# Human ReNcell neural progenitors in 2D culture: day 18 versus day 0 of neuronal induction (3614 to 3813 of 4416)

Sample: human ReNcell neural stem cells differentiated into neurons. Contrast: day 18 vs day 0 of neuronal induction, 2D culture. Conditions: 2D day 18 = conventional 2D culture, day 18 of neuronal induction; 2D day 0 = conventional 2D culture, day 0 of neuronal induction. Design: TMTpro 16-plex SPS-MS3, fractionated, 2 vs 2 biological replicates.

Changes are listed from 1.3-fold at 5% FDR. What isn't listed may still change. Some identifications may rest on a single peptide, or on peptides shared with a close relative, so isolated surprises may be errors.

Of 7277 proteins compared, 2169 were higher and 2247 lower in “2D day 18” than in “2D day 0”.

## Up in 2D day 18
  ATP5MJ – ATP synthase F(0) complex subunit j, mitochondrial  1.5×, q=0.03
  GNB4 – Guanine nucleotide-binding protein subunit beta-4  1.5×, q=0.04
  VPS18 – Vacuolar protein sorting-associated protein 18 homolog  1.5×, q=0.01
  NUTF2 – Nuclear transport factor 2  1.5×, q=0.008
  NOTCH3 – Neurogenic locus notch homolog protein 3  1.5×, q=0.04
  GMFB – Glia maturation factor beta  1.5×, q=0.006
  VEZT – Vezatin  1.5×, q=0.009
  SCO1 – Protein SCO1 homolog, mitochondrial  1.5×, q=0.03
  TLCD3A – TLC domain-containing protein 3A  1.5×, q=0.03
  BLZF1 – Golgin-45  1.5×, q=0.02
  DOP1B – Protein DOP1B  1.5×, q=0.008
  EMP3 – Epithelial membrane protein 3  1.5×, q=0.01
  ATG7 – Ubiquitin-like modifier-activating enzyme ATG7  1.5×, q=0.01
  GPX1 – Glutathione peroxidase 1  1.5×, q=0.04
  UNC119 – Protein unc-119 homolog A  1.5×, q=0.006
  LRRN1 – Leucine-rich repeat neuronal protein 1  1.5×, q=0.01
  RABAC1 – Prenylated Rab acceptor protein 1  1.5×, q=0.006
  METTL9 – Protein-L-histidine N-pros-methyltransferase  1.5×, q=0.01
  LETM1 – Mitochondrial proton/calcium exchanger protein  1.5×, q=0.04
  GNPDA1 – Glucosamine-6-phosphate deaminase 1  1.5×, q=0.007
  SDF2 – Stromal cell-derived factor 2  1.5×, q=0.02
  YDJC – Carbohydrate deacetylase  1.5×, q=0.04
  NMI – N-myc-interactor  1.5×, q=0.02
  AGO3 – Protein argonaute-3  1.5×, q=0.02
  DCTN1 – Dynactin subunit 1  1.5×, q=0.01
  WDR45B – WD repeat domain phosphoinositide-interacting protein 3  1.5×, q=0.006
  HSDL1 – Inactive hydroxysteroid dehydrogenase-like protein 1  1.5×, q=0.03
  ANXA4 – Annexin A4  1.5×, q=0.02
  MYO5A – Unconventional myosin-Va  1.5×, q=0.007
  UACA – Uveal autoantigen with coiled-coil domains and ankyrin repeats  1.5×, q=0.007
  MAPKAPK3 – MAP kinase-activated protein kinase 3  1.5×, q=0.02
  TTC8 – Tetratricopeptide repeat protein 8  1.5×, q=0.01
  PCMT1 – Protein-L-isoaspartate(D-aspartate) O-methyltransferase  1.5×, q=0.009
  VPS52 – Vacuolar protein sorting-associated protein 52 homolog  1.5×, q=0.01
  FBXL8 – F-box/LRR-repeat protein 8  1.5×, q=0.02
  TTC7B – Tetratricopeptide repeat protein 7B  1.5×, q=0.04
  ALG1 – Chitobiosyldiphosphodolichol beta-mannosyltransferase  1.5×, q=0.03
  SCRIB – Protein scribble homolog  1.5×, q=0.02
  RAC1 – Ras-related C3 botulinum toxin substrate 1  1.5×, q=0.03
  ARHGAP1 – Rho GTPase-activating protein 1  1.5×, q=0.009
  TRAPPC8 – Trafficking protein particle complex subunit 8  1.5×, q=0.02
  TRIM25 – E3 ubiquitin/ISG15 ligase TRIM25  1.5×, q=0.01
  WDR1 – WD repeat-containing protein 1  1.5×, q=0.006
  MAGI2 – Membrane-associated guanylate kinase, WW and PDZ domain-containing protein 2  1.5×, q=0.04
  TMEM192 – Transmembrane protein 192  1.5×, q=0.03
  INA – Alpha-internexin  1.5×, q=0.009
  PHETA1 – Sesquipedalian-1  1.5×, q=0.02
  ADO – 2-aminoethanethiol dioxygenase  1.5×, q=0.006
  PEPD – Xaa-Pro dipeptidase  1.5×, q=0.007
  CTNNA1 – Catenin alpha-1  1.5×, q=0.01
  YKT6 – Synaptobrevin homolog YKT6  1.5×, q=0.01
  C1orf198 – Uncharacterized protein C1orf198  1.5×, q=0.02
  PDXK – Pyridoxal kinase  1.5×, q=0.01
  CLEC18B – C-type lectin domain family 18 member B  1.5×, q=0.04
  PLEKHA2 – Pleckstrin homology domain-containing family A member 2  1.5×, q=0.01
  RGS20 – Regulator of G-protein signaling 20  1.5×, q=0.02
  KIFAP3 – Kinesin-associated protein 3  1.5×, q=0.03
  STAMBP – STAM-binding protein  1.5×, q=0.008
  TWF1 – Twinfilin-1  1.5×, q=0.008
  CTNND1 – Catenin delta-1  1.5×, q=0.04
  DALRD3 – DALR anticodon-binding domain-containing protein 3  1.5×, q=0.01
  FAM120B – Constitutive coactivator of peroxisome proliferator-activated receptor gamma  1.5×, q=0.03
  RIN1 – Ras and Rab interactor 1  1.5×, q=0.008
  SZT2 – KICSTOR complex protein SZT2  1.5×, q=0.01
  ABHD14B – Putative protein-lysine deacylase ABHD14B  1.5×, q=0.04
  SH3RF3 – E3 ubiquitin-protein ligase SH3RF3  1.5×, q=0.01
  ZER1 – Protein zer-1 homolog  1.5×, q=0.01
  DAP – Death-associated protein 1  1.5×, q=0.006
  ACADSB – Short/branched chain specific acyl-CoA dehydrogenase, mitochondrial  1.5×, q=0.007
  HOMER3 – Homer protein homolog 3  1.4×, q=0.01
  PEX19 – Peroxisomal biogenesis factor 19  1.4×, q=0.01
  RNF31 – E3 ubiquitin-protein ligase RNF31  1.4×, q=0.04
  EFCAB7 – EF-hand calcium-binding domain-containing protein 7  1.4×, q=0.02
  DCAF11 – DDB1- and CUL4-associated factor 11  1.4×, q=0.01
  SRSF12 – Serine/arginine-rich splicing factor 12  1.4×, q=0.02
  LRPAP1 – Alpha-2-macroglobulin receptor-associated protein  1.4×, q=0.02
  BRK1 – Protein BRICK1  1.4×, q=0.03
  SERPINE2 – Glia-derived nexin  1.4×, q=0.03
  PTEN – Phosphatidylinositol 3,4,5-trisphosphate 3-phosphatase and dual-specificity protein phosphatase PTEN  1.4×, q=0.04
  TPM1 – Tropomyosin alpha-1 chain  1.4×, q=0.04
  UBXN2B – UBX domain-containing protein 2B  1.4×, q=0.02
  AKTIP – AKT-interacting protein  1.4×, q=0.01
  RRAGC – Ras-related GTP-binding protein C  1.4×, q=0.03
  ERAP1 – Endoplasmic reticulum aminopeptidase 1  1.4×, q=0.02
  TPMT – Thiopurine S-methyltransferase  1.4×, q=0.01
  STAT3 – Signal transducer and activator of transcription 3  1.4×, q=0.02
  MTOR – Serine/threonine-protein kinase mTOR  1.4×, q=0.02
  PIP4K2C – Phosphatidylinositol 5-phosphate 4-kinase type-2 gamma  1.4×, q=0.03
  BROX – BRO1 domain-containing protein BROX  1.4×, q=0.02
  PDHB – Pyruvate dehydrogenase E1 component subunit beta, mitochondrial  1.4×, q=0.02
  CAPZB – F-actin-capping protein subunit beta  1.4×, q=0.01
  PDHX – Pyruvate dehydrogenase protein X component, mitochondrial  1.4×, q=0.007
  MAPKAPK2 – MAP kinase-activated protein kinase 2  1.4×, q=0.009
  MTFR1L – Mitochondrial fission regulator 1-like  1.4×, q=0.02
  GPSM1 – G-protein-signaling modulator 1  1.4×, q=0.01
  S100A11 – Protein S100-A11  1.4×, q=0.01
  VPS37B – Vacuolar protein sorting-associated protein 37B  1.4×, q=0.02
  TSC22D1 – TSC22 domain family protein 1  1.4×, q=0.03
  MVD – Diphosphomevalonate decarboxylase  1.4×, q=0.009
  C7orf25 – UPF0415 protein C7orf25  1.4×, q=0.009

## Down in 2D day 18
  PTGES3 – Prostaglandin E synthase 3  1.5×, q=0.05
  MRPS31 – Small ribosomal subunit protein mS31  1.5×, q=0.008
  KMT2B – Histone-lysine N-methyltransferase 2B  1.5×, q=0.01
  CARM1 – Histone-arginine methyltransferase CARM1  1.5×, q=0.03
  HAUS1 – HAUS augmin-like complex subunit 1  1.5×, q=0.01
  NOTCH1 – Neurogenic locus notch homolog protein 1  1.5×, q=0.01
  SOX13 – Transcription factor SOX-13  1.5×, q=0.009
  SMCHD1 – Structural maintenance of chromosomes flexible hinge domain-containing protein 1  1.5×, q=0.007
  ISYNA1 – Inositol-3-phosphate synthase 1  1.5×, q=0.01
  MRPS23 – Small ribosomal subunit protein mS23  1.5×, q=0.007
  PYGO2 – Pygopus homolog 2  1.5×, q=0.01
  GAS7 – Growth arrest-specific protein 7  1.5×, q=0.02
  DDX23 – Probable ATP-dependent RNA helicase DDX23  1.5×, q=0.007
  SUPT20H – Transcription factor SPT20 homolog  1.5×, q=0.02
  MBIP – MAP3K12-binding inhibitory protein 1  1.5×, q=0.01
  HTATSF1 – 17S U2 SnRNP complex component HTATSF1  1.5×, q=0.01
  LSM8 – U6 snRNA-associated Sm-like protein LSm8  1.5×, q=0.01
  RPL7A – Large ribosomal subunit protein eL8  1.5×, q=0.005
  IPO11 – Importin-11  1.5×, q=0.04
  ZNF609 – Zinc finger protein 609  1.5×, q=0.01
  NUP155 – Nuclear pore complex protein Nup155  1.5×, q=0.009
  SIX5 – Homeobox protein SIX5  1.5×, q=0.01
  UBE2Q1 – Ubiquitin-conjugating enzyme E2 Q1  1.5×, q=0.02
  C2CD2 – C2 domain-containing protein 2  1.5×, q=0.04
  EWSR1 – RNA-binding protein EWS  1.5×, q=0.02
  ERICH1 – Glutamate-rich protein 1  1.5×, q=0.006
  EARS2 – Nondiscriminating glutamyl-tRNA synthetase EARS2, mitochondrial  1.5×, q=0.01
  NAA15 – N-alpha-acetyltransferase 15, NatA auxiliary subunit  1.5×, q=0.006
  SLC35B2 – Adenosine 3'-phospho 5'-phosphosulfate transporter 1  1.5×, q=0.01
  OXNAD1 – Oxidoreductase NAD-binding domain-containing protein 1  1.5×, q=0.005
  LMNB2 – Lamin-B2  1.5×, q=0.03
  RNF220 – E3 ubiquitin-protein ligase RNF220  1.5×, q=0.01
  SSB – Lupus La protein  1.5×, q=0.009
  LCMT2 – tRNA wybutosine-synthesizing protein 4  1.5×, q=0.02
  TRIM33 – E3 ubiquitin-protein ligase TRIM33  1.5×, q=0.007
  DDX41 – Probable ATP-dependent RNA helicase DDX41  1.5×, q=0.006
  ANKRD17 – Ankyrin repeat domain-containing protein 17  1.5×, q=0.006
  DDX6 – Probable ATP-dependent RNA helicase DDX6  1.5×, q=0.04
  SMC6 – Structural maintenance of chromosomes protein 6  1.5×, q=0.03
  PTPN2 – Tyrosine-protein phosphatase non-receptor type 2  1.5×, q=0.008
  IRF2BP1 – Interferon regulatory factor 2-binding protein 1  1.5×, q=0.02
  SNED1 – Sushi, nidogen and EGF-like domain-containing protein 1  1.5×, q=0.03
  HNRNPK – Heterogeneous nuclear ribonucleoprotein K  1.5×, q=0.01
  NFU1 – NFU1 iron-sulfur cluster scaffold homolog, mitochondrial  1.5×, q=0.008
  NQO1 – NAD(P)H dehydrogenase [quinone] 1  1.5×, q=0.008
  VEZF1 – Vascular endothelial zinc finger 1  1.5×, q=0.03
  BRF1 – Transcription factor IIIB 90 kDa subunit  1.5×, q=0.03
  EIF5A – Eukaryotic translation initiation factor 5A-1  1.5×, q=0.02
  PARN – Poly(A)-specific ribonuclease PARN  1.5×, q=0.009
  H1-4 – Histone H1.4  1.5×, q=0.05
  SMARCE1 – SWI/SNF-related matrix-associated actin-dependent regulator of chromatin subfamily E member 1  1.5×, q=0.04
  CCDC124 – Coiled-coil domain-containing protein 124  1.5×, q=0.03
  CHML – Rab proteins geranylgeranyltransferase component A 2  1.5×, q=0.04
  LSG1 – Large subunit GTPase 1 homolog  1.5×, q=0.02
  RPS14 – Small ribosomal subunit protein uS11  1.5×, q=0.008
  TRNAU1AP – tRNA selenocysteine 1-associated protein 1  1.5×, q=0.01
  PPIE – Peptidyl-prolyl cis-trans isomerase E  1.5×, q=0.008
  MED28 – Mediator of RNA polymerase II transcription subunit 28  1.5×, q=0.01
  INTS7 – Integrator complex subunit 7  1.5×, q=0.007
  GOLPH3 – Golgi phosphoprotein 3  1.5×, q=0.05
  GPATCH11 – G patch domain-containing protein 11  1.5×, q=0.01
  RPRD1B – Regulation of nuclear pre-mRNA domain-containing protein 1B  1.5×, q=0.009
  MTFMT – Methionyl-tRNA formyltransferase, mitochondrial  1.5×, q=0.006
  NUDT5 – ADP-sugar pyrophosphatase  1.5×, q=0.01
  NUP43 – Nucleoporin Nup43  1.5×, q=0.02
  PRTFDC1 – Phosphoribosyltransferase domain-containing protein 1  1.5×, q=0.01
  MRPL45 – Large ribosomal subunit protein mL45  1.5×, q=0.006
  HNRNPC – Heterogeneous nuclear ribonucleoproteins C1/C2  1.5×, q=0.008
  TFIP11 – Tuftelin-interacting protein 11  1.5×, q=0.009
  MED23 – Mediator of RNA polymerase II transcription subunit 23  1.5×, q=0.008
  TARS1 – Threonine--tRNA ligase 1, cytoplasmic  1.5×, q=0.01
  NEK7 – Serine/threonine-protein kinase Nek7  1.5×, q=0.03
  POGLUT2 – Protein O-glucosyltransferase 2  1.5×, q=0.006
  CEP128 – Centrosomal protein of 128 kDa  1.5×, q=0.007
  CORO1A – Coronin-1A  1.5×, q=0.009
  ALG5 – Dolichyl-phosphate beta-glucosyltransferase  1.5×, q=0.04
  CRTAP – Cartilage-associated protein  1.5×, q=0.01
  NRBF2 – Nuclear receptor-binding factor 2  1.5×, q=0.04
  PIP5K1A – Phosphatidylinositol 4-phosphate 5-kinase type-1 alpha  1.5×, q=0.008
  FOXRED1 – FAD-dependent oxidoreductase domain-containing protein 1  1.5×, q=0.009
  MED27 – Mediator of RNA polymerase II transcription subunit 27  1.5×, q=0.01
  CCAR2 – Cell cycle and apoptosis regulator protein 2  1.5×, q=0.007
  H3C15 – Histone H3.2  1.5×, q=0.03
  MRPL14 – Large ribosomal subunit protein uL14m  1.4×, q=0.02
  EIF3F – Eukaryotic translation initiation factor 3 subunit F  1.4×, q=0.02
  RPL10 – Large ribosomal subunit protein uL16  1.4×, q=0.02
  DDIT4 – DNA damage-inducible transcript 4 protein  1.4×, q=0.03
  SRSF8 – Serine/arginine-rich splicing factor 8  1.4×, q=0.01
  MRPS21 – Small ribosomal subunit protein bS21m  1.4×, q=0.02
  YTHDF1 – YTH domain-containing family protein 1  1.4×, q=0.01
  SRSF4 – Serine/arginine-rich splicing factor 4  1.4×, q=0.008
  IFT25 – Intraflagellar transport protein 25 homolog  1.4×, q=0.04
  TWF2 – Twinfilin-2  1.4×, q=0.02
  AK9 – Adenylate kinase 9  1.4×, q=0.006
  HNRNPA2B1 – Heterogeneous nuclear ribonucleoproteins A2/B1  1.4×, q=0.03
  CA12 – Carbonic anhydrase 12  1.4×, q=0.01
  METTL13 – eEF1A lysine and N-terminal methyltransferase  1.4×, q=0.03
  PPIH – Peptidyl-prolyl cis-trans isomerase H  1.4×, q=0.03
  SMARCB1 – SWI/SNF-related matrix-associated actin-dependent regulator of chromatin subfamily B member 1  1.4×, q=0.02
  RPL6 – Large ribosomal subunit protein eL6  1.4×, q=0.01